# XIRP2 (xin actin-binding repeat-containing protein 2) in Cavia porcellus

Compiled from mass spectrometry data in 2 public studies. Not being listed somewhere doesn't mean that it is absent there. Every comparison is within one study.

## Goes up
- left ventricle free wall of guinea pig hearts | aortic constriction plus isoproterenol heart failure vs sham control | 3.2-fold (n=4)
- retina of postnatal day 14 guinea pigs | albino vs pigmented guinea pigs, both hyperopic | 1.3-fold

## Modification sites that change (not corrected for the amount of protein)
- S1903 phosphorylation (XP_012998094.1): left ventricle free wall of guinea pig hearts | aortic constriction plus isoproterenol heart failure vs sham control | 1.8-fold lower (n=4)
- S1918 phosphorylation (XP_012998094.1): left ventricle free wall of guinea pig hearts | aortic constriction plus isoproterenol heart failure vs sham control | 1.7-fold lower (n=4)
- S2330 phosphorylation (XP_012998094.1): left ventricle free wall of guinea pig hearts | aortic constriction plus isoproterenol heart failure vs sham control | 1.8-fold higher (n=4)
- S241 phosphorylation (XP_012998094.1): left ventricle free wall of guinea pig hearts | aortic constriction plus isoproterenol heart failure vs sham control | 2.1-fold lower (n=4)
- S2455 phosphorylation (XP_012998094.1): left ventricle free wall of guinea pig hearts | aortic constriction plus isoproterenol heart failure vs sham control | 1.9-fold lower (n=4)
- S246 phosphorylation (XP_012998094.1): left ventricle free wall of guinea pig hearts | aortic constriction plus isoproterenol heart failure vs sham control | 2.1-fold lower (n=4)
- S2869 phosphorylation (XP_012998094.1): left ventricle free wall of guinea pig hearts | aortic constriction plus isoproterenol heart failure vs sham control | 1.7-fold lower (n=4)
- S2922 phosphorylation (XP_012998094.1): left ventricle free wall of guinea pig hearts | aortic constriction plus isoproterenol heart failure vs sham control | 2.5-fold lower (n=4)
- S2983 phosphorylation (XP_012998094.1): left ventricle free wall of guinea pig hearts | aortic constriction plus isoproterenol heart failure vs sham control | 2.5-fold lower (n=4)
- S3150 phosphorylation (XP_012998094.1): left ventricle free wall of guinea pig hearts | aortic constriction plus isoproterenol heart failure vs sham control | 2.2-fold higher (n=4)
- S3220 phosphorylation (XP_012998094.1): left ventricle free wall of guinea pig hearts | aortic constriction plus isoproterenol heart failure vs sham control | 3.2-fold lower (n=4)
- S362 phosphorylation (XP_012998094.1): left ventricle free wall of guinea pig hearts | aortic constriction plus isoproterenol heart failure vs sham control | 1.8-fold lower (n=4)
- S402 phosphorylation (XP_012998094.1): left ventricle free wall of guinea pig hearts | aortic constriction plus isoproterenol heart failure vs sham control | 2.7-fold lower (n=4)